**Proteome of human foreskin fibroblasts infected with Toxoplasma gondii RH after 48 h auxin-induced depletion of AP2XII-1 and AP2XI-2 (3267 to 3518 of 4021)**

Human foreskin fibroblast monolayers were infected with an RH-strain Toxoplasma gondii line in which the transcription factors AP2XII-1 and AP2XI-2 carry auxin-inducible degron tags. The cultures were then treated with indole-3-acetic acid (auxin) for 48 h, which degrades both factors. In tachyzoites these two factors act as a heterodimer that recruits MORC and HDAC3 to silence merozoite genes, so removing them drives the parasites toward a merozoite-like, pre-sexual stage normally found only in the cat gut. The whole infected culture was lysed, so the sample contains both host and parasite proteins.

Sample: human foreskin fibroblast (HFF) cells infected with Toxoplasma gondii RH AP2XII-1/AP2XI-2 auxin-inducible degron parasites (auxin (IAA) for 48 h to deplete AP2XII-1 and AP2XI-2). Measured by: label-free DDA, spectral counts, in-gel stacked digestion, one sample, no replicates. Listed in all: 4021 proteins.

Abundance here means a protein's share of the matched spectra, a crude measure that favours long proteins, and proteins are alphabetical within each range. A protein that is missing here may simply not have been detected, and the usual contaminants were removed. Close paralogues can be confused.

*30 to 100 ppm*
Gene name	Name	Matched species
ACBD3	Golgi resident protein GCP60	Homo sapiens
ACOX1	Peroxisomal acyl-coenzyme A oxidase 1	Homo sapiens
ADAM10	Disintegrin and metalloproteinase domain-containing protein 10	Homo sapiens
ARMC9	LisH domain-containing protein ARMC9	Homo sapiens
ATXN10	Ataxin-10	Homo sapiens
BN1205_001420	non-specific serine/threonine protein kinase	Toxoplasma gondii
BN1205_001870	Uncharacterized protein	Toxoplasma gondii
BN1205_001890	Protein MAK16 homolog	Toxoplasma gondii
BN1205_003690	rRNA adenine N(6)-methyltransferase	Toxoplasma gondii
BN1205_003750	Putative transmembrane protein	Toxoplasma gondii
BN1205_003950	SNARE domain-containing protein	Toxoplasma gondii
BN1205_004150	Peroxin-12	Toxoplasma gondii
BN1205_004820	Microneme protein MIC15	Toxoplasma gondii
BN1205_004930	Asparagine-linked glycosylation protein 11 homolog	Toxoplasma gondii
BN1205_005260	Probable rRNA-processing protein EBP2 homolog	Toxoplasma gondii
BN1205_007440	GCF C-terminal domain-containing protein	Toxoplasma gondii
BN1205_007770	Uncharacterized protein	Toxoplasma gondii
BN1205_009680	Transcription initiation factor TFIID subunit 5, putative	Toxoplasma gondii
BN1205_009890	Putative SAM-dependent RNA methyltransferase	Toxoplasma gondii
BN1205_012760	ATP-dependent helicase, putative	Toxoplasma gondii
BN1205_013430	NOL1/NOP2/sun family protein	Toxoplasma gondii
BN1205_013440	Protein SDA1	Toxoplasma gondii
BN1205_013450	Programmed cell death protein 2, c-terminal domain-containing protein	Toxoplasma gondii
BN1205_013600	HECT-type E3 ubiquitin transferase	Toxoplasma gondii
BN1205_013740	ER LUMEN PROTEIN RETAINING RECEPTOR	Toxoplasma gondii
BN1205_014170	dihydroorotase	Toxoplasma gondii
BN1205_014450	Putative transmembrane protein	Toxoplasma gondii
BN1205_015270	WD domain, G-beta repeat-containing protein	Toxoplasma gondii
BN1205_017920	RNA binding motif-containing protein	Toxoplasma gondii
BN1205_018040	Asparagine synthetase domain comtaining protein	Toxoplasma gondii
BN1205_018170	RNA binding motif-containing protein	Toxoplasma gondii
BN1205_018550	60S ribosome subunit biogenesis protein NIP7 homolog	Toxoplasma gondii
BN1205_022300	TTI1 C-terminal TPR domain-containing protein	Toxoplasma gondii
BN1205_022630	NOT2/NOT3/NOT5 domain-containing protein	Toxoplasma gondii
BN1205_023100	FAD binding domain-containing protein	Toxoplasma gondii
BN1205_023250	18S rRNA biogenesis protein RCL1 protein	Toxoplasma gondii
BN1205_023270	CW-type Zinc Finger protein	Toxoplasma gondii
BN1205_023640	Uncharacterized protein	Toxoplasma gondii
BN1205_024580	Phosphatidylcholine transfer protein	Toxoplasma gondii
BN1205_029110	Cap-specific mRNA (nucleoside-2'-O-)-methyltransferase 2	Toxoplasma gondii
BN1205_030410	RNA binding protein, putative	Toxoplasma gondii
BN1205_030660	RNA recognition motif-containing protein	Toxoplasma gondii
BN1205_031620	Bromodomain-containing protein	Toxoplasma gondii
BN1205_033090	GPN-loop GTPase	Toxoplasma gondii
BN1205_033260	SRS20A	Toxoplasma gondii
BN1205_033390	Uncharacterized protein	Toxoplasma gondii
BN1205_033560	GDP-L-fucose synthase	Toxoplasma gondii
BN1205_033740	Putative transmembrane protein	Toxoplasma gondii
BN1205_033900	Heat shock protein 28	Toxoplasma gondii
BN1205_034280	Exosome complex exonuclease, putative	Toxoplasma gondii
BN1205_034720	Putative transmembrane protein	Toxoplasma gondii
BN1205_034850	Uncharacterized protein	Toxoplasma gondii
BN1205_036090	Ser/Thr phosphatase family protein	Toxoplasma gondii
BN1205_036470	TBC domain-containing protein	Toxoplasma gondii
BN1205_037160	ATPase, AFG1 family domain-containing protein	Toxoplasma gondii
BN1205_038290	Alveolin domain containing intermediate filament IMC3	Toxoplasma gondii
BN1205_038380	Ubiquinol-cytochrome c chaperone domain-containing protein	Toxoplasma gondii
BN1205_039400	Thrombospondin type 1 domain-containing protein	Toxoplasma gondii
BN1205_039840	ATP-dependent RNA helicase, putative	Toxoplasma gondii
BN1205_040580	CDP-diacylglycerol--inositol 3-phosphatidyltransferase	Toxoplasma gondii
BN1205_041360	Prostaglandin E synthase 2	Toxoplasma gondii
BN1205_042050	ENTH domain-containing protein	Toxoplasma gondii
BN1205_043600	Putative transmembrane protein	Toxoplasma gondii
BN1205_043770	U3 small nucleolar RNA-associated protein 14	Toxoplasma gondii
BN1205_045600	Kelch motif domain-containing protein	Toxoplasma gondii
BN1205_045670	Uncharacterized protein	Toxoplasma gondii
BN1205_048160	Proline rich protein, putative	Toxoplasma gondii
BN1205_049060	Ubiquitin-conjugating enzyme domain-containing protein	Toxoplasma gondii
BN1205_049300	Uncharacterized protein	Toxoplasma gondii
BN1205_050440	Putative transmembrane protein	Toxoplasma gondii
BN1205_051530	Choline transporter-like protein	Toxoplasma gondii
BN1205_052500	Adaptin n terminal region domain-containing protein	Toxoplasma gondii
BN1205_053310	phosphoserine phosphatase	Toxoplasma gondii
BN1205_056190	Vacuolar protein sorting-associated protein 29	Toxoplasma gondii
BN1205_057630	guanylate cyclase	Toxoplasma gondii
BN1205_059110	Kelch motif domain-containing protein	Toxoplasma gondii
BN1205_061310	RBR-type E3 ubiquitin transferase	Toxoplasma gondii
BN1205_062600	Acyl-CoA-binding protein, putative	Toxoplasma gondii
BN1205_063950	Uncharacterized protein	Toxoplasma gondii
BN1205_064000	Putative transmembrane protein	Toxoplasma gondii
BN1205_065140	Aminopeptidase N, putative	Toxoplasma gondii
BN1205_066150	Putative transmembrane protein	Toxoplasma gondii
BN1205_066180	Trichohyalin, putative	Toxoplasma gondii
BN1205_066910	Immune mapped protein 2 N-terminal domain-containing protein	Toxoplasma gondii
BN1205_067050	DnaJ domain-containing protein	Toxoplasma gondii
BN1205_067840	[histone H3]-lysine(4) N-trimethyltransferase	Toxoplasma gondii
BN1205_069320	Sec7 domain-containing protein	Toxoplasma gondii
BN1205_070110	N-acetyltransferase family protein	Toxoplasma gondii
BN1205_070690	Krr1 family, zinc finger-containing protein	Toxoplasma gondii
BN1205_071010	Uncharacterized protein	Toxoplasma gondii
BN1205_071320	Pleiotropic regulator 1, putative	Toxoplasma gondii
BN1205_075440	ER membrane protein complex subunit 4	Toxoplasma gondii
BN1205_076010	Transmembrane protein	Toxoplasma gondii
BN1205_077210	Ras family domain-containing protein	Toxoplasma gondii
BN1205_078100	Nucleosome assembly protein, putative	Toxoplasma gondii
BN1205_078640	Ankyrin repeat-containing protein	Toxoplasma gondii
BN1205_080130	Enhancer of rudimentary homolog	Toxoplasma gondii
BN1205_081120	Co-chaperone GrpE protein	Toxoplasma gondii
BN1205_081180	Uncharacterized protein	Toxoplasma gondii
BN1205_081370	Tubulin-specific chaperone C	Toxoplasma gondii
BN1205_081490	UDP-N-acetylglucosamine diphosphorylase	Toxoplasma gondii
BN1205_081710	SIN-like domain-containing protein	Toxoplasma gondii
BN1205_082500	asparaginase	Toxoplasma gondii
BN1205_083280	Uncharacterized protein	Toxoplasma gondii
BN1205_084115	Uncharacterized protein	Toxoplasma gondii
BN1205_084230	2OG-Fe(II) oxygenase family protein	Toxoplasma gondii
BN1205_084410	PHD-finger domain-containing protein	Toxoplasma gondii
BN1205_085835	DUF6832 domain-containing protein	Toxoplasma gondii
BN1205_086450	Lysine decarboxylase domain-containing protein	Toxoplasma gondii
BN1205_087040	Pre-rRNA-processing protein PNO1	Toxoplasma gondii
BN1205_088630	Transmembrane protein	Toxoplasma gondii
BN1205_088700	Surface antigen, putative	Toxoplasma gondii
BN1205_089810	DUF51 family protein	Toxoplasma gondii
BN1205_090850	Maf family protein	Toxoplasma gondii
BN1205_091245	Uncharacterized protein	Toxoplasma gondii
BN1205_093130	Elongation factor P	Toxoplasma gondii
BN1205_093350	ARF1-directed GTPase-activating protein,putative	Toxoplasma gondii
BN1205_094030	KH domain protein	Toxoplasma gondii
BN1205_094460	Brix domain containing protein	Toxoplasma gondii
BN1205_094520	Membrane occupation and recognition nexus protein MORN1	Toxoplasma gondii
BN1205_094840	protein-serine/threonine phosphatase	Toxoplasma gondii
BN1205_095260	PWI domain-containing protein	Toxoplasma gondii
BN1205_096290	Uncharacterized protein	Toxoplasma gondii
BN1205_097090	Translation initiation factor eIF2B subunit beta	Toxoplasma gondii
BN1205_097220	Rab18/RabC-family small GTPase	Toxoplasma gondii
BN1205_097440	Uncharacterized protein	Toxoplasma gondii
BN1205_098640	Cytochrome b5 family heme/steroid binding domain-containing protein	Toxoplasma gondii
BN1205_098870	AARP2CN (NUC121) domain-containing protein	Toxoplasma gondii
BN1205_100000	LisH protein	Toxoplasma gondii
BN1205_100090	Phosphatidylinositol-specific phospholipase C X domain-containing protein	Toxoplasma gondii
BN1205_100120	Prefoldin subunit 5, putative	Toxoplasma gondii
BN1205_101330	Putative SAC1 phosphoinositide phosphatase	Toxoplasma gondii
BN1205_101630	Myosin heavy chain, putative	Toxoplasma gondii
BN1205_103450	40S ribosomal protein S26	Toxoplasma gondii
BN1205_103810	SnoRNA binding domain-containing protein	Toxoplasma gondii
BN1205_103910	Microneme protein, putative	Toxoplasma gondii
BN1205_105930	RNA helicase	Toxoplasma gondii
BN1205_107130	Uncharacterized protein	Toxoplasma gondii
BN1205_108100	tRNA (adenine(58)-N(1))-methyltransferase	Toxoplasma gondii
BN1205_109280	RAP domain-containing protein	Toxoplasma gondii
BN1205_109400	ATP-dependent RNA helicase, putative	Toxoplasma gondii
BRIX1	Ribosome biogenesis protein BRX1 homolog	Homo sapiens
BUB3	Mitotic checkpoint protein BUB3	Homo sapiens
CANT1	Soluble calcium-activated nucleotidase 1	Homo sapiens
CARM1	Histone-arginine methyltransferase CARM1	Homo sapiens
CDK6	Cyclin-dependent kinase 6	Homo sapiens
CEBPZ	CCAAT/enhancer-binding protein zeta	Homo sapiens
CFL2	Cofilin-2	Homo sapiens
COL7A1	Collagen alpha-1(VII) chain	Homo sapiens
CPNE2	Copine-2	Homo sapiens
CTBP2	C-terminal-binding protein 2	Homo sapiens
CYB5R1	NADH-cytochrome b5 reductase 1	Homo sapiens
DDX23	Probable ATP-dependent RNA helicase DDX23	Homo sapiens
DHX29	ATP-dependent RNA helicase DHX29	Homo sapiens
DIS3	Exosome complex exonuclease RRP44	Homo sapiens
EIF2B3	Translation initiation factor eIF2B subunit gamma	Homo sapiens
EIF4H	Eukaryotic translation initiation factor 4H	Homo sapiens
ENO2	Gamma-enolase	Homo sapiens
EPHA2	Ephrin type-A receptor 2	Homo sapiens
FHIP2A	FHF complex subunit HOOK interacting protein 2A	Homo sapiens
FKBP4	Peptidyl-prolyl cis-trans isomerase FKBP4	Homo sapiens
FKBP8	Peptidyl-prolyl cis-trans isomerase FKBP8	Homo sapiens
FUT8	Alpha-(1,6)-fucosyltransferase	Homo sapiens
FYN	Tyrosine-protein kinase Fyn	Homo sapiens
GK	Glycerol kinase	Homo sapiens
GNAI3	Guanine nucleotide-binding protein G(i) subunit alpha-3	Homo sapiens
GNB4	Guanine nucleotide-binding protein subunit beta-4	Homo sapiens
GNPDA1	Glucosamine-6-phosphate deaminase 1	Homo sapiens
GTPBP4	GTP-binding protein 4	Homo sapiens
H4C1	Histone H4	Homo sapiens
HLA-B	HLA class I histocompatibility antigen, B alpha chain	Homo sapiens
HRAS	GTPase HRas	Homo sapiens
KRT19	Keratin, type I cytoskeletal 19	Homo sapiens
KRT7	Keratin, type II cytoskeletal 7	Homo sapiens
LARP1	La-related protein 1	Homo sapiens
LEMD2	LEM domain-containing protein 2	Homo sapiens
lipA	Lipoyl synthase, apicoplast	Toxoplasma gondii
LRRC47	Leucine-rich repeat-containing protein 47	Homo sapiens
MKI67	Proliferation marker protein Ki-67	Homo sapiens
MOSPD2	Motile sperm domain-containing protein 2	Homo sapiens
MRPS31	Small ribosomal subunit protein mS31	Homo sapiens
MYO6	Unconventional myosin-VI	Homo sapiens
MYO9B	Unconventional myosin-IXb	Homo sapiens
NCSTN	Nicastrin	Homo sapiens
NOC2L	Nucleolar complex protein 2 homolog	Homo sapiens
NRDC	Nardilysin	Homo sapiens
NUDT19	Acyl-coenzyme A diphosphatase NUDT19	Homo sapiens
NUP133	Nuclear pore complex protein Nup133	Homo sapiens
NUP50	Nuclear pore complex protein Nup50	Homo sapiens
NXN	Nucleoredoxin	Homo sapiens
PIGT	GPI-anchor transamidase component PIGT	Homo sapiens
PNPT1	Polyribonucleotide nucleotidyltransferase 1, mitochondrial	Homo sapiens
PPP2R5D	Serine/threonine-protein phosphatase 2A 56 kDa regulatory subunit delta isoform	Homo sapiens
PRKAA1	5'-AMP-activated protein kinase catalytic subunit alpha-1	Homo sapiens
PRPF40A	Pre-mRNA-processing factor 40 homolog A	Homo sapiens
PTX3	Pentraxin-related protein PTX3	Homo sapiens
RAB13	Ras-related protein Rab-13	Homo sapiens
RAB3GAP2	Rab3 GTPase-activating protein non-catalytic subunit	Homo sapiens
RBBP7	Histone-binding protein RBBP7	Homo sapiens
RBM14	RNA-binding protein 14	Homo sapiens
RDH11	Retinol dehydrogenase 11	Homo sapiens
RNF213	E3 ubiquitin-protein ligase RNF213	Homo sapiens
RRAGC	Ras-related GTP-binding protein C	Homo sapiens
SART1	U4/U6.U5 tri-snRNP-associated protein 1	Homo sapiens
SBDS	Ribosome maturation protein SBDS	Homo sapiens
SCAMP3	Secretory carrier-associated membrane protein 3	Homo sapiens
SCRIB	Protein scribble homolog	Homo sapiens
SMC1A	Structural maintenance of chromosomes protein 1A	Homo sapiens
SMCHD1	Structural maintenance of chromosomes flexible hinge domain-containing protein 1	Homo sapiens
SNX3	Sorting nexin-3	Homo sapiens
SRP19	Signal recognition particle 19 kDa protein	Homo sapiens
SRRM2	Serine/arginine repetitive matrix protein 2	Homo sapiens
SRRT	Serrate RNA effector molecule homolog	Homo sapiens
STX12	Syntaxin-12	Homo sapiens
SYPL1	Synaptophysin-like protein 1	Homo sapiens
TBC1D15	TBC1 domain family member 15	Homo sapiens
TCERG1	Transcription elongation regulator 1	Homo sapiens
TGVEG_202900	Zinc finger (CCCH type) motif-containing protein	Toxoplasma gondii
TGVEG_214760	Erythronate-4-phosphate dehydrogenase domain-containing protein	Toxoplasma gondii
TGVEG_216480	60S ribosomal export protein NMD3	Toxoplasma gondii
TGVEG_220390	Transmembrane protein	Toxoplasma gondii
TGVEG_222230	MMS19 nucleotide excision repair protein	Toxoplasma gondii
TGVEG_229740	Uncharacterized protein	Toxoplasma gondii
TGVEG_238240	Bystin protein	Toxoplasma gondii
TGVEG_243390	Transmembrane protein	Toxoplasma gondii
TGVEG_244040	HEAT repeat-containing protein	Toxoplasma gondii
TGVEG_255680	YbaK/proline-tRNA ligase associated domain-containing protein	Toxoplasma gondii
TGVEG_260520	Uncharacterized protein	Toxoplasma gondii
TGVEG_262880	Transmembrane protein	Toxoplasma gondii
TGVEG_262980	Transmembrane protein	Toxoplasma gondii
TGVEG_266080	Uncharacterized protein	Toxoplasma gondii
TGVEG_272550	Component of IIS longevity pathway protein SMK-1	Toxoplasma gondii
TGVEG_273580	COG complex component COG2 C-terminal domain-containing protein	Toxoplasma gondii
TGVEG_273885	RAP domain-containing protein	Toxoplasma gondii
TGVEG_293380	histone acetyltransferase	Toxoplasma gondii
TGVEG_301380	Elongation factor Tu GTP binding domain-containing protein	Toxoplasma gondii
TGVEG_313070	Transmembrane protein	Toxoplasma gondii
TGVEG_313180	non-specific serine/threonine protein kinase	Toxoplasma gondii
TGVEG_318400	Uncharacterized protein	Toxoplasma gondii
TGVEG_322100	Myosin-light-chain kinase	Toxoplasma gondii
TNKS1BP1	182 kDa tankyrase-1-binding protein	Homo sapiens
TRIP12	E3 ubiquitin-protein ligase TRIP12	Homo sapiens
TRIP6	Thyroid receptor-interacting protein 6	Homo sapiens
TSN	Translin	Homo sapiens
TUBGCP2	Gamma-tubulin complex component 2	Homo sapiens
TUBGCP3	Gamma-tubulin complex component 3	Homo sapiens
UGGT2	UDP-glucose:glycoprotein glucosyltransferase 2	Homo sapiens
UNC45A	Protein unc-45 homolog A	Homo sapiens
USP10	Ubiquitin carboxyl-terminal hydrolase 10	Homo sapiens
USP39	Ubiquitin carboxyl-terminal hydrolase 39	Homo sapiens
VIRMA	Protein virilizer homolog	Homo sapiens
WFS1	Wolframin	Homo sapiens